**Proteins in conditioned medium from cultured rat fibroblasts (rows 1–258 of 1809)**

Cultured rat fibroblasts were left untreated, and the medium they had conditioned was collected so its proteins could be identified by mass spectrometry. Fibroblasts are the main producers of connective-tissue matrix, so their secretome is expected to carry collagens and other extracellular matrix components. Conditioned medium also picks up intracellular proteins released from dying cells or shed in vesicles.

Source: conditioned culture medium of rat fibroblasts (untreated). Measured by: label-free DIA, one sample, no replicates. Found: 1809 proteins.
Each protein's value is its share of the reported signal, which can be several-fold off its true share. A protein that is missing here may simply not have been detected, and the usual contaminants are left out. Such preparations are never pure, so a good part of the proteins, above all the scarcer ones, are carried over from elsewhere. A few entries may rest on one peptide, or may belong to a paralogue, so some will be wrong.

Collagen alpha-2(I) chain (Col1a2): 5.9%, known location: secreted and extracellular space; Peptidyl-prolyl cis-trans isomerase A (Ppia): 4.9%, known location: cytoplasm and secreted; Actin, cytoplasmic 1 (Actb/Actg1): 3.6%, known location: cytoplasm and cytoskeleton; Collagen alpha-1(I) chain (Col1a1): 2.6%, known location: secreted and extracellular space; Fibronectin (Fn1): 2.5%, known location: secreted and extracellular space; SPARC (Sparc): 1.6%, known location: secreted and extracellular space; Histone H2B type 1-A (H2bc1): 1.5%, known location: nucleus and chromosome; Elastin (Eln): 1.3%, known location: secreted and extracellular space; Biglycan (Bgn): 1.2%, known location: secreted and extracellular space; Collagen type IV alpha 2 chain (Col4a2): 1.2%; Collagen type IV alpha 1 chain (Col4a1): 1.1%; Periostin (Postn): 1%; Profilin-1 (Pfn1): 0.85%, known location: cytoplasm and cytoskeleton; 72 kDa type IV collagenase (Mmp2): 0.81%, known location: secreted and extracellular space; Histone H2A.J (H2aj/H2ac25): 0.8%, known location: nucleus and chromosome.
Insulin-like growth factor binding protein 7 (Igfbp7): 0.78%; Pyruvate kinase PKM (Pkm): 0.75%, known location: cytoplasm and nucleus; Vimentin (Vim): 0.72%, known location: cytoplasm and cytoskeleton; Heat shock cognate 71 kDa protein (Hspa8): 0.71%, known location: cytoplasm and melanosome; Phosphatidylethanolamine-binding protein 1 (Pebp1): 0.71%, known location: cytoplasm and membrane; Elongation factor 1-alpha 1 (Eef1a1): 0.67%, known location: cytoplasm and nucleus; Rho GDP-dissociation inhibitor 1 (Arhgdia): 0.65%, known location: cytoplasm; Macrophage-capping protein (Capg): 0.65%, known location: nucleus and cytoplasm; Collagen alpha-1(III) chain (Col3a1): 0.64%, known location: secreted and extracellular space; Transgelin-2 (Tagln2): 0.64%; Procollagen C-endopeptidase enhancer 1 (Pcolce): 0.64%, known location: secreted; Collagen type V alpha 2 chain (Col5a2): 0.63%; Thioredoxin (Txn): 0.6%, known location: nucleus and cytoplasm; Cystatin-C (Cst3): 0.55%, known location: secreted; Cathepsin B (Ctsb): 0.54%, known location: lysosome and melanosome.
Matrix Gla protein (Mgp): 0.47%, known location: secreted; Dickkopf-related protein 3 (Dkk3): 0.46%; Superoxide dismutase [Cu-Zn] (Sod1): 0.45%, known location: cytoplasm and nucleus; Peroxiredoxin-4 (Prdx4): 0.45%, known location: cytoplasm and endoplasmic reticulum; Fructose-bisphosphate aldolase A (Aldoa): 0.44%, known location: cytoplasm and myofibril; CCN family member 2 (Ccn2): 0.43%, known location: secreted and extracellular space; Importin subunit beta-1 (Kpnb1): 0.43%, known location: cytoplasm and nucleus; Glyceraldehyde-3-phosphate dehydrogenase (Gapdh): 0.4%, known location: cytoplasm and cytosol; Phosphoglycerate mutase 1 (Pgam1): 0.39%; Creatine kinase B-type (Ckb): 0.39%, known location: cytoplasm and cytosol; Heterogeneous nuclear ribonucleoproteins A2/B1 (Hnrnpa2b1): 0.39%, known location: nucleus and cytoplasm; Filamin A (Flna): 0.39%; Fibrillin-1 (Fbn1): 0.39%; Histone H4 (H4c2): 0.39%, known location: nucleus and chromosome; Apolipoprotein E (Apoe): 0.39%, known location: secreted and extracellular space.
Dihydropyrimidinase-related protein 2 (Dpysl2): 0.38%, known location: cytoplasm and cytosol; Serpin H1 (Serpinh1): 0.37%, known location: endoplasmic reticulum; Alpha-actinin-4 (Actn4): 0.37%, known location: nucleus and cytoplasm; Extracellular matrix protein 1 (Ecm1): 0.36%, known location: secreted and extracellular space; Latent-transforming growth factor beta-binding protein 2 (Ltbp2): 0.34%, known location: secreted and extracellular space; Synaptic vesicle membrane protein VAT-1 homolog (Vat1): 0.34%, known location: cytoplasm and mitochondrion; Endoplasmic reticulum chaperone BiP (Hspa5): 0.34%, known location: endoplasmic reticulum and melanosome; Collagen alpha-1(V) chain (Col5a1): 0.33%, known location: secreted and extracellular space; Calreticulin (Calr): 0.33%, known location: endoplasmic reticulum and cytoplasm; Nucleoside diphosphate kinase B (Nme2): 0.31%, known location: cytoplasm and cell projection; Procathepsin L (Ctsl): 0.3%, known location: lysosome and apical cell membrane; Vinculin (Vcl): 0.29%, known location: cell membrane and cell junction; Beta-2-microglobulin (B2m): 0.29%, known location: secreted; Glutathione S-transferase P (Gstp1): 0.28%, known location: cytoplasm and mitochondrion; Tropomyosin alpha-4 chain (Tpm4): 0.28%, known location: cytoplasm and cytoskeleton.
Actin, alpha skeletal muscle (Acta1): 0.28%, known location: cytoplasm and cytoskeleton; AHNAK nucleoprotein (Ahnak): 0.28%; Peroxiredoxin-6 (Prdx6): 0.28%, known location: cytoplasm and lysosome; Serpinf1: 0.27%; Protein disulfide-isomerase A6 (Pdia6): 0.27%, known location: endoplasmic reticulum and cell membrane; Heterogeneous nuclear ribonucleoprotein A/B (Hnrnpab): 0.26%; Fibulin-1 (Fbln1): 0.25%; Alpha-enolase (Eno1): 0.25%, known location: cytoplasm and cell membrane; ATP synthase F(1) complex catalytic subunit beta, mitochondrial (Atp5f1b): 0.25%, known location: mitochondrion; Peroxiredoxin-2 (Prdx2): 0.24%, known location: cytoplasm; Peptidyl-prolyl cis-trans isomerase B (Ppib): 0.24%, known location: endoplasmic reticulum and melanosome; Dipeptidyl peptidase 2 (Dpp7): 0.24%, known location: lysosome and cytoplasmic vesicle; 14-3-3 protein zeta/delta (Ywhaz): 0.24%, known location: cytoplasm and melanosome; Transcobalamin-2 (Tcn2): 0.23%, known location: secreted; Plastin-3 (Pls3): 0.23%, known location: cytoplasm.
Alpha-1-inhibitor 3 (A1i3): 0.23%, known location: secreted; L-lactate dehydrogenase A chain (Ldha): 0.23%, known location: cytoplasm; Cysteine and glycine-rich protein 1 (Csrp1): 0.23%, known location: nucleus; PDZ and LIM domain protein 1 (Pdlim1): 0.22%, known location: cytoplasm and cytoskeleton; Thrombospondin-1 (Thbs1): 0.22%; Extracellular superoxide dismutase [Cu-Zn] (Sod3): 0.22%, known location: secreted and extracellular space; 6-phosphogluconate dehydrogenase, decarboxylating (Pgd): 0.22%, known location: cytoplasm; Myosin regulatory light chain RLC-A (Rlc-a): 0.21%; Malate dehydrogenase, cytoplasmic (Mdh1): 0.21%, known location: cytoplasm and cytosol; Lymphocyte cytosolic protein 1 (Lcp1): 0.21%; Protein disulfide-isomerase A3 (Pdia3): 0.21%, known location: endoplasmic reticulum and melanosome; Nidogen-1 (Nid1): 0.2%, known location: secreted and extracellular space; Ubiquitin-like protein NEDD8 (Nedd8): 0.2%, known location: nucleus; LIM and SH3 domain protein 1 (Lasp1): 0.19%, known location: cytoplasm and cell cortex; Coiled-coil domain-containing protein 80 (Ccdc80): 0.19%, known location: secreted and extracellular space.
Cathepsin D (Ctsd): 0.19%, known location: lysosome and melanosome; Elongation factor 2 (Eef2): 0.19%, known location: cytoplasm and nucleus; Tubulin beta-4B chain (Tubb4b): 0.19%, known location: cytoplasm and cytoskeleton; Myosin light polypeptide 6 (Myl6): 0.18%; Galectin-1 (Lgals1): 0.18%, known location: secreted and extracellular space; Tubulin alpha-4A chain (Tuba4a): 0.18%, known location: cytoplasm and cytoskeleton; Alpha-crystallin B chain (Cryab): 0.18%, known location: cytoplasm and nucleus; Transketolase (Tkt): 0.18%; Peroxiredoxin-5, mitochondrial (Prdx5): 0.18%, known location: mitochondrion and cytoplasm; Triosephosphate isomerase (Tpi1): 0.17%, known location: cytoplasm; PDZ and LIM domain protein 3 (Pdlim3): 0.17%, known location: cytoplasm and myofibril; Heterogeneous nuclear ribonucleoprotein A3 (Hnrnpa3): 0.17%, known location: nucleus; Nucleolin (Ncl): 0.17%, known location: nucleus and nucleolus; Peptidyl-prolyl cis-trans isomerase (Ppic): 0.17%; Histone H3 (H2bc18): 0.17%.
Cofilin-1 (Cfl1): 0.17%, known location: nucleus and cytoplasm; Basement membrane-specific heparan sulfate proteoglycan core protein (Hspg2): 0.17%; Glutamate dehydrogenase 1, mitochondrial (Glud1): 0.17%, known location: mitochondrion and endoplasmic reticulum; Ubiquitin-ribosomal protein eS31 fusion protein (Rps27a): 0.17%, known location: cytoplasm and nucleus; Chitinase domain-containing protein 1 (Chid1): 0.17%, known location: secreted and lysosome; Parkinson disease protein 7 homolog (Park7): 0.16%, known location: cell membrane and cytoplasm; Prelamin-A/C (Lmna): 0.16%, known location: nucleus and nucleoplasm; Calumenin (Calu): 0.16%, known location: endoplasmic reticulum and Golgi; Histone H1.4 (H1-4): 0.16%, known location: nucleus and chromosome; Small ribosomal subunit protein eS8 (Rps8): 0.16%, known location: cytoplasm and membrane; Peroxiredoxin-1 (Prdx1): 0.16%, known location: cytoplasm; Fibulin-2 (Fbln2): 0.16%; Phosphoglycerate kinase 1 (Pgk1): 0.15%, known location: cytoplasm and cytosol; Laminin subunit gamma-1 (Lamc1): 0.15%; Aldo-keto reductase family 1 member A1 (Akr1a1): 0.15%, known location: cytoplasm and cytosol.
Myosin-9 (Myh9): 0.15%, known location: cytoplasm and cytoskeleton; Destrin (Dstn): 0.15%; Creatine kinase M-type (Ckm): 0.15%, known location: cytoplasm; Carboxypeptidase (Ctsa): 0.15%; Calmodulin-1 (Calm1/Calm2/Calm3): 0.15%, known location: cytoplasm and cytoskeleton; Small ribosomal subunit protein uS3 (Rps3): 0.15%, known location: cytoplasm and nucleus; Endoplasmic reticulum resident protein 29 (Erp29): 0.14%, known location: endoplasmic reticulum and melanosome; Transmembrane glycoprotein NMB (Gpnmb): 0.14%, known location: cell membrane and melanosome membrane; Actin, gamma-enteric smooth muscle (Actg2): 0.14%, known location: cytoplasm and cytoskeleton; Endoplasmin (Hsp90b1): 0.14%, known location: endoplasmic reticulum and sarcoplasmic reticulum lumen; Collagen alpha-1(XI) chain (Col11a1): 0.14%, known location: secreted and extracellular space; Transgelin (Tagln): 0.14%, known location: cytoplasm; Ferritin light chain 1 (Ftl1): 0.13%, known location: cytoplasmic vesicle and autophagosome; Complement C1q tumor necrosis factor-related protein 5 (C1qtnf5): 0.13%, known location: secreted; Small ribosomal subunit protein eS28 (Rps28): 0.13%, known location: cytoplasm and cytosol.
Dystroglycan 1 (Dag1): 0.13%; Tubulin alpha-1A chain (Tuba1a): 0.13%, known location: cytoplasm and cytoskeleton; Aldo-keto reductase family 1 member B1 (Akr1b1): 0.13%, known location: cytoplasm; Heat shock protein HSP 90-beta (Hsp90ab1): 0.13%, known location: cytoplasm and melanosome; Tubulin beta-5 chain (Tubb5): 0.13%, known location: cytoplasm and cytoskeleton; Spondin-1 (Spon1): 0.12%, known location: secreted and extracellular space; Microfibril associated protein 4 (Mfap4): 0.12%; Septin-2 (Septin2): 0.12%, known location: cytoplasm and cytoskeleton; Cathepsin S (Ctss): 0.12%, known location: lysosome and secreted; Y-box-binding protein 1 (Ybx1): 0.12%, known location: cytoplasm and nucleus; SH3 domain-binding glutamic acid-rich-like protein 3 (Sh3bgrl3): 0.12%, known location: cytoplasm and cytosol; Moesin (Msn): 0.11%, known location: cell membrane and cytoplasm; Cystatin-B (Cstb): 0.11%, known location: cytoplasm; Vesicle-associated membrane protein-associated protein A (Vapa): 0.11%, known location: endoplasmic reticulum and cell membrane; Collagen type IV alpha 5 chain (Col4a5): 0.11%.
AHNAK nucleoprotein 2 (Ahnak2): 0.11%; Ubiquitin carboxyl-terminal hydrolase isozyme L1 (Uchl1): 0.11%, known location: cytoplasm and endoplasmic reticulum; Malate dehydrogenase, mitochondrial (Mdh2): 0.11%, known location: mitochondrion; Large ribosomal subunit protein uL11 (Rpl12): 0.11%, known location: cytoplasm; Lysozyme C-1 (Lyz1): 0.11%, known location: secreted; N(G),N(G)-dimethylarginine dimethylaminohydrolase 1 (Ddah1): 0.11%; Metalloproteinase inhibitor 2 (Timp2): 0.11%, known location: secreted; WD repeat-containing protein 1 (Wdr1): 0.11%, known location: cytoplasm and cytoskeleton; ATP synthase F(1) complex subunit alpha, mitochondrial (Atp5f1a): 0.1%, known location: mitochondrion and cell membrane; Alpha-actinin-1 (Actn1): 0.1%, known location: cytoplasm and cytoskeleton; 5'-3' exonuclease PLD3 (Pld3): 0.1%, known location: endoplasmic reticulum and lysosome; Reticulocalbin-1 (Rcn1): 0.1%; Large ribosomal subunit protein uL5 (Rpl11): 0.1%, known location: nucleus and nucleolus; Glucosidase 2 subunit beta (Prkcsh): 0.1%; 6-phosphogluconolactonase (Pgls): 0.1%, known location: cytoplasm.
Asparagine--tRNA ligase, cytoplasmic (Nars1): 0.1%; Adenosine 5'-monophosphoramidase HINT1 (Hint1): 0.099%, known location: cytoplasm and nucleus; Lactadherin (Mfge8): 0.098%, known location: membrane and secreted; Macrophage migration inhibitory factor (Mif): 0.098%, known location: secreted and cytoplasm; N-acetylglucosamine-6-sulfatase (Gns): 0.098%; Small ribosomal subunit protein uS2 (Rpsa): 0.096%, known location: cell membrane and cytoplasm; Beta-hexosaminidase subunit alpha (Hexa): 0.096%, known location: lysosome; F-actin-capping protein subunit alpha-1 (Capza1): 0.094%, known location: cytoplasm and cytoskeleton; Ras-related protein Rab-7a (Rab7a): 0.094%, known location: cytoplasmic vesicle and phagosome membrane; Transaldolase (Taldo1): 0.093%, known location: nucleus and cytoplasm; Talin 1 (Tln1): 0.093%; Dihydropyrimidinase-related protein 3 (Dpysl3): 0.093%, known location: cytoplasm and cell projection; Large ribosomal subunit protein uL24 (Rpl26): 0.093%, known location: cytoplasm; Nucleobindin-1 (Nucb1): 0.092%, known location: Golgi and cytoplasm; Stress-70 protein, mitochondrial (Hspa9): 0.091%, known location: mitochondrion and nucleus.
Beta-galactosidase (Glb1): 0.091%; Poly(rC) binding protein 1 (Pcbp1): 0.091%; Potassium channel tetramerization domain containing 12 (Kctd12): 0.09%; Protein SET (Set): 0.089%, known location: cytoplasm and cytosol; RNA-binding motif protein, X chromosome retrogene-like (Rbmxrtl): 0.088%, known location: nucleus; Alpha-1-macroglobulin (A1m): 0.087%, known location: secreted; Peptidyl-prolyl cis-trans isomerase FKBP1A (Fkbp1a): 0.087%, known location: cytoplasm and cytosol; Gmppb: 0.087%; Fatty acid-binding protein 5 (Fabp5): 0.085%, known location: cytoplasm and nucleus; Follistatin-related protein 1 (Fstl1): 0.085%, known location: secreted; N(4)-(Beta-N-acetylglucosaminyl)-L-asparaginase (Aga): 0.085%, known location: lysosome; SH3 domain-binding glutamic acid-rich-like protein 1 (Sh3bgrl): 0.085%; Protein S100-A11 (S100a11): 0.085%, known location: cytoplasm and nucleus; Multiple epidermal growth factor-like domains protein 6 (Megf6): 0.084%, known location: secreted; Latent-transforming growth factor beta-binding protein 4 (Ltbp4): 0.084%.
Small ribosomal subunit protein eS19 (Rps19): 0.084%, known location: cytoplasm and nucleus; Collagen type VI alpha 2 chain (Col6a2): 0.084%; Heterogeneous nuclear ribonucleoprotein D0 (Hnrnpd): 0.083%, known location: nucleus and cytoplasm; Fibrillin-2 (Fbn2): 0.083%; 60 kDa heat shock protein, mitochondrial (Hspd1): 0.081%, known location: mitochondrion; Reticulocalbin-3 (Rcn3): 0.08%, known location: endoplasmic reticulum; protein-lysine 6-oxidase (Loxl1): 0.08%; Glucosylceramidase (Gba1): 0.079%; Heterogeneous nuclear ribonucleoprotein C (Hnrnpc): 0.079%, known location: nucleus; Isocitrate dehydrogenase [NADP] cytoplasmic (Idh1): 0.079%, known location: cytoplasm and cytosol; Elongation factor 1-gamma (Eef1g): 0.078%; Thioredoxin domain-containing protein 5 (Txndc5): 0.078%; Mimecan (Ogn): 0.078%; Translationally-controlled tumor protein (Tpt1): 0.078%, known location: cytoplasm; Secretogranin-2 (Scg2): 0.078%, known location: secreted.
Heat shock protein beta-1 (Hspb1): 0.077%, known location: cytoplasm and nucleus; 10 kDa heat shock protein, mitochondrial (Hspe1): 0.076%, known location: mitochondrion; Rab GDP dissociation inhibitor beta (Gdi2): 0.075%, known location: cytoplasm and membrane; peptidylprolyl isomerase (Fkbp2): 0.075%; Insulin-like growth factor-binding protein 3 (Igfbp3): 0.075%, known location: secreted and nucleus; Matrix metalloproteinase-14 (Mmp14): 0.075%, known location: cell membrane and melanosome; Heat shock 70 kDa protein 4 (Hspa4): 0.074%, known location: cytoplasm; Fatty acid-binding protein, heart (Fabp3): 0.074%, known location: cytoplasm; Laminin subunit beta-1 (Lamb1): 0.073%; Annexin A5 (Anxa5): 0.073%; Superoxide dismutase [Mn], mitochondrial (Sod2): 0.073%, known location: mitochondrion; Glyoxalase domain-containing protein 4 (Glod4): 0.072%, known location: mitochondrion; Small ribosomal subunit protein eS6 (Rps6): 0.072%, known location: cytoplasm and nucleus; ADP-sugar pyrophosphatase (Nudt5): 0.071%, known location: nucleus; Progranulin (Grn): 0.071%, known location: secreted and lysosome.
Collagen alpha-1(XIV) chain (Col14a1): 0.071%; Ribonuclease inhibitor (Rnh1): 0.071%, known location: cytoplasm and nucleus; Ubiquitin-fold modifier 1 (Ufm1): 0.07%, known location: nucleus and cytoplasm; CCN family member 3 (Ccn3): 0.07%, known location: secreted and cytoplasm; Adipocyte enhancer-binding protein 1 (Aebp1): 0.07%, known location: secreted; Bifunctional purine biosynthesis protein ATIC (Atic): 0.07%, known location: cytoplasm and cytosol; Cytosolic non-specific dipeptidase (Cndp2): 0.07%, known location: cytoplasm; E2 ubiquitin-conjugating enzyme (Ube2l3): 0.07%; Vacuolar protein sorting-associated protein 26A (Vps26a): 0.069%, known location: cytoplasm and endosome membrane; High mobility group protein B1 (Hmgb1): 0.068%, known location: nucleus and cytoplasm; Protein Niban 1 (Niban1): 0.068%, known location: cytoplasm and membrane; Clusterin (Clu): 0.068%, known location: secreted and nucleus; Cartilage intermediate layer protein (Cilp): 0.068%; Procollagen-lysine,2-oxoglutarate 5-dioxygenase 2 (Plod2): 0.068%, known location: rough endoplasmic reticulum membrane; Cytosol aminopeptidase (Lap3): 0.067%, known location: cytoplasm.
Ribonuclease 4 (Rnase4): 0.067%, known location: secreted; Plasminogen activator inhibitor 1 (Serpine1): 0.066%, known location: secreted; Lysosome-associated membrane glycoprotein 1 (Lamp1): 0.066%, known location: lysosome and endosome membrane; Small ribosomal subunit protein eS25 (Rps25): 0.066%, known location: cytoplasm; Acid ceramidase (Asah1): 0.065%, known location: lysosome and secreted; UV excision repair protein RAD23 homolog B (Rad23b): 0.065%, known location: nucleus and cytoplasm; Gelsolin (Gsn): 0.065%, known location: secreted and cytoplasm; Acetyl-CoA acetyltransferase, cytosolic (Acat2): 0.065%, known location: cytoplasm and cytosol; Glucose-6-phosphate isomerase (Gpi): 0.064%, known location: cytoplasm and secreted; Uncharacterized protein (AABR07021573.2): 0.064%; Non-muscle caldesmon (Cald1): 0.064%, known location: cytoplasm and cytoskeleton; Ras GTPase-activating protein-binding protein 1 (G3bp1): 0.064%; Annexin A2 (Anxa2): 0.062%, known location: secreted and extracellular space; Microtubule-associated protein 4 (Map4): 0.062%, known location: cytoplasm and cytoskeleton; Large ribosomal subunit protein eL13 (Rpl13): 0.062%, known location: cytoplasm.
Amyloid-beta precursor protein (App): 0.062%, known location: cell membrane and membrane; Ras-related protein Rab-1A (Rab1A): 0.062%, known location: Golgi and endoplasmic reticulum; Transitional endoplasmic reticulum ATPase (Vcp): 0.062%, known location: cytoplasm and cytosol.

Extracellular matrix proteins dominate the top of the list: type I collagen chains, type IV and V collagens, fibronectin, SPARC, elastin, biglycan and periostin, together with the matrix-remodelling protease MMP2 and procollagen C-endopeptidase enhancer. Cytosolic and nuclear proteins such as cyclophilin A, actin, profilin and core histones are also abundant. These most likely come from cell leakage or lysis and are not classically secreted.